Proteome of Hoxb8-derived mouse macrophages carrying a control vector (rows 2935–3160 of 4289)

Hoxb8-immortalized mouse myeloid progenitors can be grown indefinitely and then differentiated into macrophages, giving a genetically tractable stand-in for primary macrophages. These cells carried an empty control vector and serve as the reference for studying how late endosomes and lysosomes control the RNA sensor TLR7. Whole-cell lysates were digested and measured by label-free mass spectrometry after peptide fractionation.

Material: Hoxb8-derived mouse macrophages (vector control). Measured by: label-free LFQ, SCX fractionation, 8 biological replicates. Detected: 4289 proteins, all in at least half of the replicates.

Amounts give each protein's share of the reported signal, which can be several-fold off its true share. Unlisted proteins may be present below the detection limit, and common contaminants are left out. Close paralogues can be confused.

Gramd2b GRAM domain-containing protein 2B; 25 ppm
Bin1 Myc box-dependent-interacting protein 1; 25 ppm
Chst12 Carbohydrate sulfotransferase 12; 25 ppm, seen in 5 of 8
Wdr45b WD repeat domain phosphoinositide-interacting protein 3; 25 ppm
Cpne1 Copine-1; 25 ppm, seen in 7 of 8
Ppip5k2 Inositol hexakisphosphate and diphosphoinositol-pentakisphosphate kinase 2; 25 ppm
Mfap1b/Mfap1a Microfibrillar-associated protein 1B; 25 ppm
Ado 2-aminoethanethiol dioxygenase; 25 ppm
Nup107 Nuclear pore complex protein Nup107; 25 ppm
Tom1l2 TOM1-like protein 2; 25 ppm
Adam17 Disintegrin and metalloproteinase domain-containing protein 17; 25 ppm
Faim Fas apoptotic inhibitory molecule 1; 25 ppm
Lat2 Linker for activation of T-cells family member 2; 25 ppm, seen in 7 of 8
Ctnna1 Catenin alpha-1; 25 ppm
Rmnd5a E3 ubiquitin-protein ligase RMND5A; 25 ppm
Ubap1 Ubiquitin-associated protein 1; 25 ppm
Mbd2 Methyl-CpG-binding domain protein 2; 25 ppm
Cops7b COP9 signalosome complex subunit 7b; 25 ppm, seen in 7 of 8
Lancl2 LanC-like protein 2; 25 ppm
Fam76b Protein FAM76B; 25 ppm
Cd14 Monocyte differentiation antigen CD14; 25 ppm
Klhdc4 Kelch domain-containing protein 4; 25 ppm
Lancl1 Glutathione S-transferase LANCL1; 25 ppm
Brd4 Bromodomain-containing protein 4; 25 ppm
Dhcr24 Delta(24)-sterol reductase; 25 ppm, seen in 7 of 8
Rpl7l1 Large ribosomal subunit protein uL30-like 1; 25 ppm
Eif2d Eukaryotic translation initiation factor 2D; 25 ppm
Erbin Erbin; 25 ppm
Rigi Antiviral innate immune response receptor RIG-I; 25 ppm
Fkbp1b Peptidyl-prolyl cis-trans isomerase FKBP1B; 25 ppm
Cers5 Ceramide synthase 5; 25 ppm
Xrn1 5'-3' exoribonuclease 1; 25 ppm
Iws1 Protein IWS1 homolog; 24 ppm
Eif4e2 Eukaryotic translation initiation factor 4E type 2; 24 ppm, seen in 7 of 8
5031439G07Rik Uncharacterized protein KIAA0930 homolog; 24 ppm
Ncaph Condensin complex subunit 2; 24 ppm
Retreg1 Reticulophagy regulator 1; 24 ppm
Mcmbp Mini-chromosome maintenance complex-binding protein; 24 ppm
Polr2j DNA-directed RNA polymerase II subunit RPB11; 24 ppm
Fcgr2 Low affinity immunoglobulin gamma Fc region receptor II; 24 ppm
Fam3c Protein FAM3C; 24 ppm, seen in 6 of 8
Cog3 Conserved oligomeric Golgi complex subunit 3; 24 ppm
Znf638 Zinc finger protein 638; 24 ppm
Arglu1 Arginine and glutamate-rich protein 1; 24 ppm, seen in 7 of 8
Erlec1 Endoplasmic reticulum lectin 1; 24 ppm
Cnot1 CCR4-NOT transcription complex subunit 1; 24 ppm
Srsf4 Serine/arginine-rich splicing factor 4; 24 ppm
Vps53 Vacuolar protein sorting-associated protein 53 homolog; 24 ppm
Rbks Ribokinase; 24 ppm, seen in 7 of 8
Cnot3 CCR4-NOT transcription complex subunit 3; 24 ppm
Unc45a Protein unc-45 homolog A; 24 ppm
Mrpl50 Large ribosomal subunit protein mL50; 24 ppm, seen in 6 of 8
Cul4b Cullin-4B; 24 ppm
Slc25a22 Mitochondrial glutamate carrier 1; 24 ppm
Czib CXXC motif containing zinc binding protein; 24 ppm
Arfgef1 Brefeldin A-inhibited guanine nucleotide-exchange protein 1; 24 ppm
Phyhd1 Phytanoyl-CoA dioxygenase domain-containing protein 1; 24 ppm, seen in 6 of 8
Efl1 Elongation factor-like GTPase 1; 24 ppm
Aif1 Allograft inflammatory factor 1; 24 ppm, seen in 7 of 8
Armc8 Armadillo repeat-containing protein 8; 24 ppm
Slain2 SLAIN motif-containing protein 2; 24 ppm
Mtif2 Translation initiation factor IF-2, mitochondrial; 24 ppm
Man2c1 Alpha-mannosidase 2C1; 24 ppm, seen in 7 of 8
Zfr Zinc finger RNA-binding protein; 24 ppm
Rnf20 E3 ubiquitin-protein ligase BRE1A; 24 ppm
Casp6 Caspase-6; 24 ppm
Ankle2 Ankyrin repeat and LEM domain-containing protein 2; 24 ppm
Psme4 Proteasome activator complex subunit 4; 23 ppm
Sh3pxd2a SH3 and PX domain-containing protein 2A; 23 ppm
Zranb2 Zinc finger Ran-binding domain-containing protein 2; 23 ppm
Scaper S phase cyclin A-associated protein in the ER; 23 ppm, seen in 6 of 8
Thumpd3 tRNA (guanine(6)-N(2))-methyltransferase THUMP3; 23 ppm
Prim2 DNA primase large subunit; 23 ppm
Ube2g1 Ubiquitin-conjugating enzyme E2 G1; 23 ppm
Stard3 StAR-related lipid transfer protein 3; 23 ppm
Atxn2 Ataxin-2; 23 ppm
Smcr8 Guanine nucleotide exchange protein SMCR8; 23 ppm
Necap1 Adaptin ear-binding coat-associated protein 1; 23 ppm
Armc1 Armadillo repeat-containing protein 1; 23 ppm, seen in 6 of 8
Cpsf4 Cleavage and polyadenylation specificity factor subunit 4; 23 ppm
Utrn Utrophin; 23 ppm
Cdc34 Ubiquitin-conjugating enzyme E2 R1; 23 ppm
Bckdhb 2-oxoisovalerate dehydrogenase subunit beta, mitochondrial; 23 ppm
Os9 Protein OS-9; 23 ppm
Ei24 Etoposide-induced protein 2.4; 23 ppm
Dock7 Dedicator of cytokinesis protein 7; 23 ppm
Trappc2l Trafficking protein particle complex subunit 2-like protein; 23 ppm
Zzef1 Zinc finger ZZ-type and EF-hand domain-containing protein 1; 23 ppm
Tor1aip2 Torsin-1A-interacting protein 2; 23 ppm
Dhx30 ATP-dependent RNA helicase DHX30; 23 ppm
Vps8 Vacuolar protein sorting-associated protein 8 homolog; 23 ppm
Parp3 Protein mono-ADP-ribosyltransferase PARP3; 23 ppm
Cd302 CD302 antigen; 23 ppm, seen in 6 of 8
Dhrs11 Dehydrogenase/reductase SDR family member 11; 23 ppm
Gramd1b Protein Aster-B; 23 ppm
Ncapd3 Condensin-2 complex subunit D3; 23 ppm, seen in 7 of 8
Dip2c Dip2c protein; 23 ppm
Smarcc1 SWI/SNF complex subunit SMARCC1; 23 ppm
Zc3h4 Zinc finger CCCH domain-containing protein 4; 23 ppm
Bptf Bromodomain PHD finger transcription factor; 23 ppm
Eif1ad Probable RNA-binding protein EIF1AD; 23 ppm, seen in 7 of 8
Cmbl Carboxymethylenebutenolidase homolog; 23 ppm
Strip1 Striatin-interacting protein 1; 23 ppm
Tex10 Testis-expressed protein 10; 23 ppm
Cdk4 Cyclin-dependent kinase 4; 23 ppm
Atpaf1 ATP synthase mitochondrial F1 complex assembly factor 1; 23 ppm
Mta1 Metastasis-associated protein MTA1; 23 ppm
Clip2 CAP-Gly domain-containing linker protein 2; 23 ppm
Cdk9 Cyclin-dependent kinase 9; 23 ppm, seen in 7 of 8
Fli1 Friend leukemia integration 1 transcription factor; 22 ppm
Slc16a10 Monocarboxylate transporter 10; 22 ppm, seen in 6 of 8
Utp18 U3 small nucleolar RNA-associated protein 18 homolog; 22 ppm
Ccdc25 Coiled-coil domain-containing protein 25; 22 ppm
Dap3 Small ribosomal subunit protein mS29; 22 ppm
Hexim1 Protein HEXIM1; 22 ppm
Zc3h14 Zinc finger CCCH domain-containing protein 14; 22 ppm
Mms19 MMS19 nucleotide excision repair protein homolog; 22 ppm
Zeb2 Zinc finger E-box-binding homeobox 2; 22 ppm
Ftsj3 pre-rRNA 2'-O-ribose RNA methyltransferase FTSJ3; 22 ppm
Ppp1r12c Protein phosphatase 1 regulatory subunit 12C; 22 ppm
Snx7 Sorting nexin-7; 22 ppm
Tax1bp1 Tax1-binding protein 1 homolog; 22 ppm
Wwp1 NEDD4-like E3 ubiquitin-protein ligase WWP1; 22 ppm, seen in 6 of 8
Def6 Differentially expressed in FDCP 6; 22 ppm
Ppm1b Protein phosphatase 1B; 22 ppm
Ubl4a Ubiquitin-like protein 4A; 22 ppm, seen in 7 of 8
Lss Lanosterol synthase; 22 ppm
Washc3 WASH complex subunit 3; 22 ppm, seen in 7 of 8
Hdgfl2 Hepatoma-derived growth factor-related protein 2; 22 ppm
Gopc Golgi-associated PDZ and coiled-coil motif-containing protein; 22 ppm, seen in 7 of 8
Acaca Acetyl-CoA carboxylase 1; 22 ppm
Tmem165 Putative divalent cation/proton antiporter TMEM165; 22 ppm
Mrpl19 Large ribosomal subunit protein bL19m; 22 ppm
Rrp7a Ribosomal RNA-processing protein 7 homolog A; 22 ppm, seen in 7 of 8
Dock5 Dedicator of cytokinesis protein 5; 22 ppm
Pds5b Sister chromatid cohesion protein PDS5 homolog B; 22 ppm
Ppp4r1 Serine/threonine-protein phosphatase 4 regulatory subunit 1; 22 ppm
Aatk Serine/threonine-protein kinase LMTK1; 22 ppm
Acss1 Acetyl-coenzyme A synthetase 2-like, mitochondrial; 22 ppm
Dhx38 Pre-mRNA-splicing factor ATP-dependent RNA helicase PRP16; 22 ppm
Bcl10 B-cell lymphoma/leukemia 10; 22 ppm
Wnk2 Serine/threonine-protein kinase WNK2; 22 ppm, seen in 7 of 8
Leo1 RNA polymerase-associated protein LEO1; 22 ppm, seen in 6 of 8
Cul4a Cullin-4A; 22 ppm
Smap2 Stromal membrane-associated protein 2; 22 ppm
Brap BRCA1-associated protein; 22 ppm
Mvd Diphosphomevalonate decarboxylase; 22 ppm, seen in 7 of 8
Ddhd2 Triacylglycerol hydrolase DDHD2; 22 ppm
Dtnbp1 Dysbindin; 22 ppm, seen in 6 of 8
Dnmt3a DNA (cytosine-5)-methyltransferase 3A; 22 ppm
Creb1 Cyclic AMP-responsive element-binding protein 1; 22 ppm
Riok3 Serine/threonine-protein kinase RIO3; 22 ppm
Ap1s1 AP-1 complex subunit sigma-1A; 21 ppm, seen in 5 of 8
Nedd4l E3 ubiquitin-protein ligase NEDD4-like; 21 ppm
Prpsap1 Phosphoribosyl pyrophosphate synthase-associated protein 1; 21 ppm
Ltn1 E3 ubiquitin-protein ligase listerin; 21 ppm
Ube2q1 Ubiquitin-conjugating enzyme E2 Q1; 21 ppm
Tkfc Triokinase/FMN cyclase; 21 ppm
Bckdk Branched-chain alpha-ketoacid dehydrogenase kinase; 21 ppm
Cdc73 Parafibromin; 21 ppm
Hectd1 E3 ubiquitin-protein ligase HECTD1; 21 ppm
Tpcn1 Two pore calcium channel protein 1; 21 ppm, seen in 7 of 8
Tjp2 Tight junction protein 2; 21 ppm
Cd93 Complement component C1q receptor; 21 ppm
Jun Transcription factor Jun; 21 ppm, seen in 7 of 8
Rbm47 RNA-binding protein 47; 21 ppm
Gbf1 Golgi-specific brefeldin A-resistance guanine nucleotide exchange factor 1; 21 ppm
Ss18 Protein SSXT; 21 ppm
Elac2 Zinc phosphodiesterase ELAC protein 2; 21 ppm
Sumf2 Inactive C-alpha-formylglycine-generating enzyme 2; 21 ppm
Slc27a1 Long-chain fatty acid transport protein 1; 21 ppm
Pdcl Phosducin-like protein; 21 ppm
Rars2 Probable arginine--tRNA ligase, mitochondrial; 21 ppm
Thoc7 THO complex subunit 7 homolog; 21 ppm
Zcchc8 Zinc finger CCHC domain-containing protein 8; 21 ppm
Nr3c1 Glucocorticoid receptor; 21 ppm
Tprg1l Tumor protein p63-regulated gene 1-like protein; 21 ppm, seen in 7 of 8
Cdc16 Cell division cycle protein 16 homolog; 21 ppm
Syne3 Nesprin-3; 21 ppm
Efr3a Protein EFR3 homolog A; 21 ppm
Pbrm1 Protein polybromo-1; 21 ppm
Bnip1 Vesicle transport protein SEC20; 21 ppm
Ubap2 Ubiquitin-associated protein 2; 21 ppm
Mlycd Malonyl-CoA decarboxylase, mitochondrial; 21 ppm
Mapk9 Mitogen-activated protein kinase 9; 21 ppm
Dnajc24 DnaJ homolog subfamily C member 24; 21 ppm
Rpap3 RNA polymerase II-associated protein 3; 21 ppm
Brix1 Ribosome biogenesis protein BRX1 homolog; 21 ppm
Akr1c13 Aldo-keto reductase family 1 member C13; 21 ppm
Eif2b1 Translation initiation factor eIF2B subunit alpha; 21 ppm
Zc3h18 Zinc finger CCCH domain-containing protein 18; 21 ppm, seen in 7 of 8
Pik3r4 Phosphoinositide 3-kinase regulatory subunit 4; 21 ppm
Brd3 Bromodomain-containing protein 3; 21 ppm
Btaf1 B-TFIID TATA-box binding protein associated factor 1; 21 ppm
Slc12a4 Solute carrier family 12 member 4; 21 ppm
Marcks Myristoylated alanine-rich C-kinase substrate; 21 ppm
Rab12 Ras-related protein Rab-12; 21 ppm
Mrpl28 Large ribosomal subunit protein bL28m; 21 ppm, seen in 7 of 8
Pex13 Peroxisomal membrane protein PEX13; 21 ppm, seen in 6 of 8
Wdr26 WD repeat-containing protein 26; 21 ppm
Lrch3 DISP complex protein LRCH3; 21 ppm, seen in 6 of 8
Mogs Mannosyl-oligosaccharide glucosidase; 21 ppm
Cdc123 Translation initiation factor eIF2 assembly protein; 21 ppm
Mrpl49 Large ribosomal subunit protein mL49; 21 ppm
Acsl3 Fatty acid CoA ligase Acsl3; 21 ppm, seen in 7 of 8
Ddx24 ATP-dependent RNA helicase DDX24; 21 ppm
Trappc10 Trafficking protein particle complex subunit 10; 21 ppm
Qrsl1 Glutamyl-tRNA(Gln) amidotransferase subunit A, mitochondrial; 21 ppm
Celf1 CUGBP Elav-like family member 1; 21 ppm
Gatad2b Transcriptional repressor p66-beta; 21 ppm
Rbm22 Pre-mRNA-splicing factor RBM22; 21 ppm
Tpx2 Targeting protein for Xklp2; 21 ppm
Gab2 GRB2-associated-binding protein 2; 21 ppm
Abhd17b Alpha/beta hydrolase domain-containing protein 17B; 21 ppm
Thoc1 THO complex subunit 1; 21 ppm
Myd88 Myeloid differentiation primary response protein MyD88; 21 ppm
Gstz1 Maleylacetoacetate isomerase; 21 ppm
Dnajc19 Mitochondrial import inner membrane translocase subunit TIM14; 21 ppm
Lrch1 Leucine-rich repeat and calponin homology domain-containing protein 1; 21 ppm
Vps37a Vacuolar protein sorting-associated protein 37A; 21 ppm
Ctdsp1 Carboxy-terminal domain RNA polymerase II polypeptide A small phosphatase 1; 21 ppm, seen in 6 of 8
Tmem192 Transmembrane protein 192; 21 ppm
Inppl1 Phosphatidylinositol 3,4,5-trisphosphate 5-phosphatase 2; 21 ppm
Hsd17b7 3-keto-steroid reductase/17-beta-hydroxysteroid dehydrogenase 7; 20 ppm
Spg11 Spatacsin; 20 ppm
Snx30 Sorting nexin-30; 20 ppm